== Laminin subunit gamma-1 (LOC409474), Apis mellifera ==

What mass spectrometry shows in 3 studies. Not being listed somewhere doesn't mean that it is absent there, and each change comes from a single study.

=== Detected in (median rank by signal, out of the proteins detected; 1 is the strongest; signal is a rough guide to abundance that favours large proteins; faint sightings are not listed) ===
venom  no. 42 of 450 (1 study)
whole body  no. 520 of 1700 (1 study)
sperm  no. 1400 of 3400 (1 study)